Toxoplasma gondii TGGT1_243200 (Uncharacterized protein)

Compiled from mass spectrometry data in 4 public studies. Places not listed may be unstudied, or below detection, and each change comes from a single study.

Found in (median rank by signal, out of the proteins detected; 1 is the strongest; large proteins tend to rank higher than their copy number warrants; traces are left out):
  tachyzoites | no. 660 of 4800 (2 studies, 570 to 760)
  cultured cells | no. 1100 of 2600 (1 study)

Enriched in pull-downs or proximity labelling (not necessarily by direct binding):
  TgTEP-TurboID vs wild type, 30 min biotin, in streptavidin pull-downs of biotinylated proteins from Toxoplasma gondii RH tachyzoites: quantified only in TgTEP-TurboID 30 min (n=3)